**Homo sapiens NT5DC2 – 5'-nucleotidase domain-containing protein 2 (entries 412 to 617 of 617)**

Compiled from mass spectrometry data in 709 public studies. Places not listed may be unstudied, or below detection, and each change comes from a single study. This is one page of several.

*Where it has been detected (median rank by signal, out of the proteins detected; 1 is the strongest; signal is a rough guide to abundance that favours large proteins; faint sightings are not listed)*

- mobilized peripheral blood CD34+ cells — no. 5400 of 8300 (1 study)

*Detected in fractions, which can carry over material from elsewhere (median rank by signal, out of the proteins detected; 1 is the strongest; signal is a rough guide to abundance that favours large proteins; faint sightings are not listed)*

- SH-SY5Y cells, mitochondria — no. 76 of 3000 (1 study)
- U2OS cells, mitochondria — no. 140 of 2100 (1 study)
- HAP1 cells, mitochondria — no. 330 of 2700 (1 study)
- HEK293 cells, mitochondria — no. 420 of 3100 (6 studies, 130 to 1500)
- HEK293T cells, mitochondria — no. 460 of 2800 (3 studies, 200 to 470)
- MOLM-13 cells, mitochondria — no. 400 of 2100 (1 study)
- PC-3 cells, membranes — no. 610 of 4600 (1 study)
- HEK293F cells, microsomes — no. 560 of 3500 (1 study)
- IMR-90 cells, soluble fraction — no. 920 of 7100 (1 study)
- HEK293F cells, cytoplasm — no. 900 of 5700 (1 study)
- kidney organoids, cellular fraction — no. 810 of 4100 (1 study)
- U2OS cells, mitochondrial membranes — no. 810 of 3600 (1 study)
- HEK293T cells, FUS droplets — no. 660 of 2400 (1 study)
- HCT116 cells, nucleus — no. 940 of 4700 (1 study)
- fetal cortex cerebroids, insoluble extracellular matrix fraction — no. 710 of 2500 (1 study)
- K562 cells, mitochondria — no. 840 of 3100 (1 study)
- glioblastoma cells, mitochondria-associated membranes — no. 1300 of 7500 (1 study)
- T128 cells, cell surface — no. 790 of 2800 (1 study)
- HEK293 cells, nucleoplasm — no. 980 of 4000 (1 study)
- engineered vascular tissue, ECM-enriched extract (guanidine) — no. 1400 of 7800 (1 study)
- neuroblastoma xenograft, plasma membrane — no. 1100 of 4400 (1 study)
- retinal pigment epithelium, mitochondria-enriched fraction — no. 1100 of 4100 (1 study)
- SHEP21N cells, membranes — no. 940 of 3200 (1 study)
- induced pluripotent stem cells, mitochondria-enriched membranes — no. 980 of 3300 (1 study)
- PC-3 cells, extracellular vesicles — no. 1000 of 3600 (1 study)
- IMR-90 cells, insoluble fraction — no. 1600 of 7300 (1 study)
- U2OS cells, mitochondria-enriched membranes — no. 1100 of 3900 (1 study)
- engineered vascular tissue, soluble extract — no. 1800 of 8100 (1 study)

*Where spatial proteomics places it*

- mitochondrion (UniProt gives cytoplasm) — U2OS cells, NCI-H1975 cells, NCI-H2009 cells, Flp-In 293 cells, MRC-5 cells, HFFF2 cells, fibroblasts, liver, HEK293 cells, SGBS adipocytes, THP-1 cells, iNeurons

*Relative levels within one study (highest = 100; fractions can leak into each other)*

- thyroid cancer cells 100, central nervous system cancer cell lines 82, endometrium cancer cell lines 66, prostate cancer cell lines 58, down to haematopoietic and lymphoid cancer cell lines 29
- HCC1569 cells 100, BT-549 cells 57, HCC70 cells 54, MCF7 cells 53, down to SK-BR-3 cells 37
- HCC2157 cells 100, SUM185PE cells 90, BT-549 cells 63, HCC1599 cells 55, down to MDA-MB-468 cells 47
- hepatic stellate cells 100, liver sinusoidal endothelial cells 80, Kupffer cells 2
- induced pluripotent stem cells 100, RKO cells 51, HT-29 cells 26
- NB4 cells 100, EOL-1 cells 64, SIG-M5 cells 61, MV4-11 cells 55, down to KG-1a cells 3
- RPMI-7951 cells 100, SH-4 cells 67, SK-MEL-1 cells 60, SK-MEL-3 cells 43, down to A375 cells 19
- SU.86.86 cells 100, COR-L24 cells 84, TT cells 19, KYSE-270 cells 18
- HEK293T cells 100, Jurkat cells 83, SK-N-AS cells 33, CAL-33 cells 23
- SNU-182 cells 100, HepG2 cells 82, HuH-6 cells 63, PH5CH hepatocytes 43, down to HLF cells 11
- Jurkat cells 100, MCF7 cells 96, SK-MEL-147 cells 94, NCI-H1975 cells 86, down to NCI-H2030 cells 31
- SNU-182 cells 100, HepG2 cells 82, Huh-6 cells 63, PH5CH cells 43, down to HLF cells 10
- SH-SY5Y cells 100, NBL-S cells 53, NLF cells 48
- GIN31 cells 100, astrocytes 78, GIN28 cells 56, GIN8 cells 48
- fractions of neural stem cells: cytosol 100, whole 84, nucleus 36
- fractions of HEK293T cells: whole 100, REEP5-positive ER membrane vesicles 48, microsomes 42
- fractions of MDA-MB-231 cells: motile vesicles 100, large extracellular vesicles 59, blebbisomes 44, small extracellular vesicles 5

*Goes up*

- 6 Gy irradiation (48 h) vs untreated, in PBRM1 knockout cells [human 1BR3-hTERT immortalized fibroblasts]: 1.3× (n=2)
- 22Rv1 prostate cancer cells vs benign RWPE-1 cells, both in MEM [human 22Rv1 prostate cancer cells vs human RWPE-1 benign prostate epithelial cells]: 7.4× (n=3)
- EBV infection (2 days) vs uninfected [primary B cells isolated from human peripheral blood and cultured]: 3.3× (n=3)
- EBV infection (4 days) vs uninfected [primary B cells isolated from human peripheral blood and cultured]: 12× (n=3)
- EBV infection (7 days) vs uninfected [primary B cells isolated from human peripheral blood and cultured]: 11× (n=3)
- EBV infection (14 days) vs uninfected [primary B cells isolated from human peripheral blood and cultured]: 11× (n=3)
- EBV infection (28 days) vs uninfected [primary B cells isolated from human peripheral blood and cultured]: 13× (n=3)
- adipogenic differentiation (14 days) vs undifferentiated [human bone marrow-derived mesenchymal stromal cells expanded in culture]: 2.6× (n=5)
- 3D culture vs 2D culture [human C3A hepatocellular carcinoma cells]: 1.5× (n=3)
- doxycycline-induced EWSR1-ERG knockdown vs untreated [human CHLA-25 Ewing sarcoma cells with doxycycline-inducible EWSR1-ERG shRNA]: 1.5× (n=3)
- cortical organoids (BrainPhys medium) vs undifferentiated iPSCs [10-week cortical organoids differentiated from human induced pluripotent stem cells vs human induced pluripotent stem cells (UCLiOO017-A-1 line)]: 2.4× (n=3)
- 5 µM DDI199 (48 h) vs untreated [patient-derived GNS166 glioma stem cells]: 2× (n=3)
- chronic heat stress 39 °C for 4 days vs 37 °C, wild type [human HEK293T cells]: 1.6× (n=3)
- chronic heat stress 39 °C for 4 days vs 37 °C, Hsp90β knockout [human HEK293T cells]: 1.5× (n=3)
- 14 days on 3D PDMS scaffolds vs day 0 [CD34-positive hematopoietic stem cells from mobilized peripheral blood of healthy donors, expanded in vitro]: 2.1× (n=4)
- miR-940 overexpression vs control pre-miR transfection [human HT-1080 fibrosarcoma cells]: 1.7× (n=4)
- day 1 vs day 0 of neuronal differentiation [H9 human embryonic stem cells differentiating into induced neurons by NGN2 induction]: 1.4× (n=2)
- day 2 vs day 0 of neuronal differentiation [H9 human embryonic stem cells differentiating into induced neurons by NGN2 induction]: 2× (n=2)
- day 4 vs day 0 of neuronal differentiation [H9 human embryonic stem cells differentiating into induced neurons by NGN2 induction]: 2.6× (n=2)
- day 6 vs day 0 of neuronal differentiation [H9 human embryonic stem cells differentiating into induced neurons by NGN2 induction]: 2.9× (n=2); this study has 3 more such comparisons
- iPSC 201B7 vs parental dermal fibroblasts [human induced pluripotent stem cells 201B7 vs human dermal fibroblasts HDF1388 in culture]: 2.6× (n=3)
- day 3 of neuronal differentiation vs undifferentiated iPSCs [human KOLF2.1J iPSCs differentiated into neurons in culture]: 2.3× (n=5)
- day 1 vs day 0 of doxycycline-induced NGN3 differentiation [human NGN3-inducible iPSC-derived neurons (NGN3m line) differentiated in culture]: quantified only in Day 1 (n=3)
- day 3 vs day 0 of doxycycline-induced NGN3 differentiation [human NGN3-inducible iPSC-derived neurons (NGN3m line) differentiated in culture]: quantified only in Day 3 (n=3)
- day 5 vs day 0 of doxycycline-induced NGN3 differentiation [human NGN3-inducible iPSC-derived neurons (NGN3m line) differentiated in culture]: quantified only in Day 5 (n=3)
- day 11 of differentiation vs day 0 iPSCs [human Ff-I01 iPSCs differentiated into hepatocyte-like cells in 2D culture]: 1.6× (n=3)
- day 13 of differentiation vs day 0 iPSCs [human Ff-I01 iPSCs differentiated into hepatocyte-like cells in 2D culture]: 3× (n=3)
- day 17 of differentiation vs day 0 iPSCs [human Ff-I01 iPSCs differentiated into hepatocyte-like cells in 2D culture]: 2.8× (n=2)
- pitavastatin (24 h) vs DMSO, in BRAF-inhibitor resistant cells [human K029A melanoma cells]: 1.3× (n=3)
- PMA vs untreated, in SNORD127-inactivated cells [human K562 cells with SNORD127 gene inactivated]: 3.1× (n=3)
- PMA vs untreated, in SNORD98-inactivated cells [human K562 cells with SNORD98 gene inactivated]: 1.9× (n=4)
- LNCaP prostate cancer cells vs benign RWPE-1 cells, both in MEM [human LNCaP prostate cancer cells vs human RWPE-1 benign prostate epithelial cells]: 7× (n=3)
- large cell neuroendocrine carcinoma vs adenocarcinoma [early-stage non-small cell lung cancer tumours]: 1.7× (n=10)
- co-culture with neural progenitor cells vs spheroids alone [human MCF-7 breast cancer cells FACS-sorted from 3D spheroids]: 2× (n=4)
- wild-type COX4I1 cDNA vs empty vector [mitochondria isolated from COX4I1-knockout human MOLM-13 leukemia cells]: 1.8× (n=3)
- IGF1 supplementation vs none, day 9 of differentiation [primary human myotubes differentiated in culture from skeletal muscle myoblasts in serum-free medium]: 5.6× (n=4)
- IGF1 supplementation vs none, day 10 of differentiation [primary human myotubes differentiated in culture from skeletal muscle myoblasts in serum-free medium]: 7.5× (n=4)
- 5 uM brequinar (24 h) vs DMSO [human PaTu-8902 pancreatic cancer cells]: 1.3× (n=3)
- 5 uM brequinar (24 h) vs DMSO [human PaTu-8988T pancreatic cancer cells]: 2.1× (n=3)
- PC3 prostate cancer cells vs benign RWPE-1 cells, both in MEM [human PC3 prostate cancer cells vs human RWPE-1 benign prostate epithelial cells]: 4.9× (n=3)
- palbociclib alone (enlarged) vs palbociclib plus Torin1 for 6 days [human RPE1 cells arrested in G1 with palbociclib]: 1.5× (n=3)
- 10 µM TCBPA vs DMSO (8 days) [in vitro differentiated human SGBS adipocytes]: 1.5× (n=4)
- retinoic acid (7 days) vs vehicle [human SH-SY5Y neuroblastoma cells]: 1.5× (n=3)
- FT671 vs DMSO, undifferentiated [human SH-SY5Y neuroblastoma cells]: 1.6× (n=3)
- retinoic acid in 10% FBS for 6 days vs undifferentiated [human SH-SY5Y neuroblastoma cells]: 1.7× (n=3)
- hypoxia vs normoxia, both at pH 7.4 [human SW1222 colorectal cancer cells]: 1.8× (n=3)
- GPX1 shRNA knockdown vs non-targeting control shRNA [human T-5H-FC#1 myxoid liposarcoma model cells transduced with lentiviral shRNA, grown as adherent monolayer cultures]: 2× (n=3)
- prostratin vs untreated [human U1 promonocytic cells latently infected with HIV-1]: 1.4× (n=3)
- CPSF6 knockdown vs non-silencing control, both at 37 °C [human U-2 OS osteosarcoma cells]: 1.8× (n=4)
- CPSF6 knockdown vs non-silencing control, both at 39 °C [human U-2 OS osteosarcoma cells]: 1.8× (n=4)
- DON vs untreated [human U937 promonocytic cells]: 1.5× (n=3)

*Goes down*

- CR-1-31-B (10 nM, 36 h) vs DMSO [BRAF-inhibitor-resistant human A375R melanoma cells selected with PLX4032]: 1.5× (n=4)
- IFN-beta deltaS13 10x vs mock [human A549 lung epithelial cells carrying an ISG15-promoter Renilla reporter (AIR cells)]: 1.6× (n=3)
- DZNep vs vehicle, mock-infected [primary normal human bronchial epithelial cells (NHBE) grown in culture]: 1.6× (n=6)
- SARS-CoV-2 infection (24 h) vs mock [human Calu-3 cells]: 1.4× (n=3)
- ancestral SARS-CoV-2 (7 days) vs UV-inactivated ancestral virus [human Calu-3 lung adenocarcinoma cells]: 1.5× (n=3)
- ancestral SARS-CoV-2 (7 days) vs not infected [human Calu-3 lung adenocarcinoma cells]: 1.5× (n=3)
- alpha variant SARS-CoV-2 (7 days) vs not infected [human Calu-3 lung adenocarcinoma cells]: 1.6× (n=3)
- hESC-macrophage engraftment vs no macrophages, day 3 [engineered cardiac microtissues from human embryonic stem cell-derived cardiomyocytes and fibroblasts]: 1.7× (n=7)
- day 70 vs day 0 of differentiation [human cerebral organoids derived from stem cells]: 1.6× (n=4)
- day 120 vs day 0 of differentiation [human cerebral organoids derived from stem cells]: 1.8× (n=4)
- 1% O2 for 24 h then 24 h normoxia vs healthy normoxia [choroid plexus organoids grown from a human stem cell line]: 1.5× (n=9)
- interferon gamma (600 ng/ml, 48 h) vs DMSO vehicle control [colorectal cancer patient-derived organoid cells expanded in culture]: 2× (n=3)
- FBL knockdown vs scrambled control, 96 h [cultured human cells]: 1.3× (n=3)
- cysteine vs untreated [human cultured cells]: 1.8× (n=3)
- 120 days of differentiation vs undifferentiated stem cells [human neocortex-derived neuroepithelial stem cell cultures]: 2.4× (n=2)
- embryoid body differentiation vs undifferentiated stem cells [embryoid bodies differentiated from human HS980 embryonic stem cells vs human HS980 embryonic stem cells]: 1.3× (n=3)
- polychromatophilic stage vs late basophilic stage [FACS-sorted erythroid cells from in vitro differentiation of human CD34+ hematopoietic stem and progenitor cells]: 1.8× (n=4)
- USP18 knockout vs wild type, both treated with IFN [human HAP1 cells]: 1.9× (n=3)
- IFNα2a vs untreated, in USP18 knockout [human HAP1 cells]: 2.8× (n=3)
- chloroquine vs untreated, both DDI2 knockout [human Hap1 cells]: 1.4× (n=2)
- 40 µM berberine vs DMSO control [human HCT116 colon cancer cells]: 2.2× (n=3, technical repeats)
- auxin-induced UPF1 depletion (24 h) vs DMSO [human HCT116 cells with auxin-inducible degron-tagged UPF1]: 2× (n=4)
- KRAS G13D vs wild-type KRAS expression [human HEK293 Flp-In T-REx cells with tetracycline-induced KRAS-APEX2 fusion]: 1.6× (n=3)
- MRPS31 knockout vs wild type [human HEK293 cells]: 2.8× (n=4)
- GTPBP8 knockout vs wild type [mitochondria isolated from human HEK293 cells]: 7.5× (n=3)
- SDHA knockout vs control [human HEK293 cells]: 2× (n=3)
- doxycycline-induced SPG7 E409Q vs uninduced (DMSO) [human HEK cells with inducible His-tagged SPG7]: 1.9× (n=5)
- NDUFS2 knockout vs wild type [human HEK293T cells]: 1.6× (n=3)
- day 12 of hepatogenic differentiation vs day 0 undifferentiated [human induced pluripotent stem cells undergoing hepatogenic differentiation]: 2.1× (n=4)
- day 12 of HC3X differentiation vs day 0 undifferentiated [human induced pluripotent stem cells undergoing hepatogenic differentiation]: 3.4× (n=4)
- HNF4A DNA-binding domain deletion vs wild type, at day 9 [hepatic progenitor cells (day 9 of differentiation) derived from human embryonic stem cells]: 1.5× (n=4)
- HCMV infection (48 h) vs mock, in wild-type cells [human HFF-1 foreskin fibroblasts]: 2× (n=4)
- HCMV infection (72 h) vs mock, in wild-type cells [human HFF-1 foreskin fibroblasts]: 2× (n=4)
- HCMV infection (48 h) vs mock, in ZAP knockout cells [human HFF-1 foreskin fibroblasts]: 1.5× (n=4)
- HCMV infection (72 h) vs mock, in ZAP knockout cells [human HFF-1 foreskin fibroblasts]: 1.5× (n=4)
- monkeypox virus infection (24 h) vs mock infection (24 h) [human HFF-1 foreskin fibroblast cells]: quantified only in mock 24 h (n=5)
- PHD2 and GSTP1 double knockout vs control [human HT29 colorectal cancer cells]: 1.7× (n=3)
- 25 µM mitragynine (24 h) vs DMSO vehicle [human HT-29 colorectal adenocarcinoma cells]: 3.9× (n=5)
- 50 µM mitragynine (24 h) vs DMSO vehicle [human HT-29 colorectal adenocarcinoma cells]: 3.6× (n=5)
- 10 µM DUBTAC A1 (48 h) vs DMSO [human Huh7 cells]: 2.1× (n=3)
- Inflachromene (5 days) vs untreated [proliferative early-passage human IMR90 lung fibroblasts]: 1.9× (n=3)
- induced hepatocytes vs iPSCs, both control [induced hepatocytes differentiated from human iPSCs in culture vs human induced pluripotent stem cells]: 2× (n=5)
- ATG12 knockout vs wild type [day-12 induced neurons derived from human H9 embryonic stem cells]: 1.3× (n=3)
- passage 0 vs day 17 of differentiation [human induced pluripotent stem cells differentiated into keratinocytes in culture]: 2.2× (n=5)
- basal-out suspension culture vs Matrigel culture, both in differentiation medium for 6 days [human jejunal enteroids derived from adult stem cells]: 3.7× (n=4)
- apical-out suspension culture vs Matrigel culture, both in differentiation medium for 6 days [human jejunal enteroids derived from adult stem cells]: 7.4× (n=4)
- chronic BRAF-inhibitor resistant vs parental, both DMSO-treated [human K029A melanoma cells]: 1.4× (n=3)
- 10 nM R1881 vs ethanol vehicle [human LNCaP cells grown in charcoal-stripped serum medium]: 2.1× (n=3)
- STARD7 shRNA knockdown vs control shRNA [human MCF7 breast cancer cells]: 1.5× (n=3)
- TR-57 (150 nM, 48 h) vs DMSO vehicle [human MDA-MB-231 triple-negative breast cancer cells]: 4.2× (n=11)
- radioresistant vs parental (radiosensitive) [human MDA-MB-231 triple-negative breast cancer cells]: 1.6× (n=3)
- palbociclib (24 h) vs DMSO [human MM.1S multiple myeloma cells]: 1.4× (n=2)
- YKL-06-102 (24 h) vs DMSO [human MM.1S multiple myeloma cells]: 1.3× (n=2)
- PMA (96 h) vs untreated [human MO3.13 oligodendroglial cell line]: 1.6× (n=3)
- PMA vs untreated [human MO3.13 oligodendroglial cell line]: 1.9× (n=3)
- day 10 vs day 1 of differentiation, without IGF1 [primary human myotubes differentiated in culture from skeletal muscle myoblasts in serum-free medium]: 6.6× (n=4)
- IFN-γ (48 h) vs no IFN-γ, both with negative control siRNA [human NCI-H1944 lung adenocarcinoma cells]: 1.3× (n=3)
- IFN-γ (48 h) vs no IFN-γ, both with PTP4A1 siRNA [human NCI-H1944 lung adenocarcinoma cells]: 1.4× (n=3)
- ATG9A knockout vs sgGAL4 control [human OVCAR-8 ovarian cancer cells]: 1.5× (n=3)
- day 59 duct-like organoids vs day 13 pancreatic progenitors [pancreatic cells differentiated in vitro from human embryonic stem cell line HUES8]: 1.6× (n=3)
- 500 nM brequinar (7 days) vs DMSO [human PaTu-8902 pancreatic cancer cells]: 1.4× (n=3)
- 5 uM brequinar (7 days) vs DMSO [human PaTu-8902 pancreatic cancer cells]: 2.5× (n=3)
- long-term zinc treatment vs untreated [human PC-3 prostate cancer cells]: 2× (n=3)
- STAU1 knockdown vs control [human RD embryonal rhabdomyosarcoma cells]: 1.6× (n=3)
- differentiation for 10 days vs undifferentiated, wild type [human SH-SY5Y neuroblastoma cells]: 1.6× (n=3)
- MZ1-resistant vs parental [human SUM159 breast cancer cells]: 6.4× (n=4)
- SW620 vs SW480 cells [human SW620 colorectal adenocarcinoma cells vs human SW480 colorectal adenocarcinoma cells]: 1.4× (n=3)
- 2% DMSO vs N2B27 medium without DMSO [human naive pluripotent stem cells differentiated in 2D culture toward trophectoderm]: 1.9×
- DON vs untreated [human U1 promonocytic cells latently infected with HIV-1]: 1.3× (n=3)
- DON plus prostratin vs untreated [human U1 promonocytic cells latently infected with HIV-1]: 1.5× (n=3)
- 32 °C vs 37 °C in CPSF6 knockdown cells [human U-2 OS osteosarcoma cells]: 1.8× (n=4)
- reconditioning with whole blood vs decellularized [tissue-engineered human veins]: 1.4× (n=15)
- aging vs control [human WI-38 fibroblast cells]: 1.7×

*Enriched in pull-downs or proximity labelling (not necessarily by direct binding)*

- BirA*-GR pull-down vs BirA* alone, both with dexamethasone [BioID streptavidin pull-downs of BirA*-GR from human Flp-In T-REx 293 cells vs streptavidin pull-downs of BirA* control from human Flp-In T-REx 293 cells]: 88× (n=2)
- MTS-APEX2 labelling pull-down vs negative control [streptavidin pull-downs of biotin-labelled proteins from human HEK293 cells expressing mitochondrial matrix-targeted APEX2]: quantified only in MTS-APEX2 (n=3)
- RAB5C-SAMM50 split-TurboID vs SAMM50 C-terminal half alone, steady state [streptavidin pull-downs of biotinylated proteins from human HEK293 cells expressing split-TurboID constructs]: quantified only in RAB5C-SAMM50 split (n=3)
- CPOX-HA pull-down vs mock [anti-HA pull-downs from human HEK293 cells]: quantified only in CPOX-HA (n=4)
- Halo-SAP25 1-200 pull-down vs Halo alone [Halo-tag affinity purifications from transiently transfected human 293T cells]: quantified only in SAP25 1-200 (n=2)
- Halo-SAP25 del110-119 pull-down vs Halo alone [Halo-tag affinity purifications from transiently transfected human 293T cells]: quantified only in SAP25 del110-119 (n=3)
- NDUFAB1-FLAG pull-down vs wild-type control pull-down [anti-FLAG pull-downs from human HEK293T cells]: 3.6× (n=3)
- HA-NS1 (F103/M106, G184) pull-down vs untransfected control [anti-HA pull-downs from human HEK293T cells]: quantified only in NS1 FM/G (n=4)
- E6AP-Ub conjugate pull-down vs ubiquitin bait pull-down [Strep-Tactin XT pull-downs from human HEK293T cell lysate]: quantified only in E6AP-Ub bait (n=3)
- AKAP2 pull-down vs empty vector pull-down [Strep-Tactin pull-downs from human HEK293T cells]: 3.3× (n=3)
- EV RNA-tagged pull-down vs control, 3 h co-incubation [RNA-binding protein pull-downs from human Jurkat T cells co-incubated with EVs from RBE cells]: 6.3× (n=3)
- EV RNA-tagged pull-down vs control, 5 h co-incubation [RNA-binding protein pull-downs from human Jurkat T cells co-incubated with EVs from RBE cells]: 9.4× (n=3)
- AS25 monobody pull-down vs HA4 Y87A control monobody pull-down [streptavidin pull-downs with biotinylated monobodies from human K562 cell lysate]: 7.4× (n=3)
- 1 µM XO44 probe vs no probe (DMSO only) [XO44 probe pull-downs from human MV4-11 cells]: 3.1× (n=2)
- MX2-TurboID fusion vs TurboID released from MX2 (T2A control), no interferon [streptavidin pull-downs of biotinylated proteins from human U87-MG cells expressing doxycycline-induced MX2 constructs with TurboID]: 3× (n=4)
- MX2-TurboID fusion vs TurboID released from MX2 (T2A control), both infected with HSV-1 [streptavidin pull-downs of biotinylated proteins from human U87-MG cells expressing doxycycline-induced MX2 constructs with TurboID]: 2.4× (n=4)

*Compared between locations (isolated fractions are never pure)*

- late vs early endosomes, infected without amphotericin B [Homo sapiens A549 cells]: 1.7× higher (n=3)
- immune-enriched vs tumor-enriched cellular neighborhood [archival FFPE triple-negative breast cancer tissue, laser-microdissected cellular neighborhoods]: 2.7× lower (n=4)
- cortical plate vs ventricular zone [microdissected layers of human developing neocortex]: 2.1× lower (n=4, technical repeats)
- fibroblasts vs iPSCs [Homo sapiens]: 1.4× lower (n=3)
- foreskin fibroblasts vs H9 embryonic stem cells [Homo sapiens]: 1.6× lower (n=3)
- foreskin fibroblasts vs HS980 embryonic stem cells [Homo sapiens]: 1.4× lower (n=3)
- nuclear vs cytoplasmic fraction, mock-infected [Homo sapiens foreskin fibroblasts]: 2.5× lower (n=3)
- nuclear fraction vs cytoplasmic fraction [Homo sapiens HEK293F cells]: 4.7× lower (n=4)
- microsomes vs cell lysate [human HEK293T cells expressing cleavable epitope-tagged REEP5]: 2.5× lower (n=3)
- hepatic stellate cells vs hepatocytes [Homo sapiens]: quantified only in Stellate cells (n=3)
- HepG2 cells vs PH5CH hepatocytes [Homo sapiens]: 1.8× higher (n=3)
- HLE cells vs PH5CH hepatocytes [Homo sapiens]: 2.6× lower (n=3)
- HT-29 cells vs iPSCs [Homo sapiens]: 3.8× lower (n=3)
- HUVECs vs iPSCs [Homo sapiens]: 2.1× lower (n=3)
- MoVes vs small EVs [extracellular vesicles from human MDA-MB-231 breast cancer cells]: 20× higher (n=3)
- nucleus vs whole cell input [human neural stem cells]: 2.3× lower (n=4)
- nucleus vs cytosol [human neural stem cells]: 2.7× lower (n=4)
- islets vs exocrine tissue, non-pregnant [Homo sapiens]: 3.2× higher (n=6)
- RKO cells vs iPSCs [Homo sapiens]: 1.9× lower (n=3)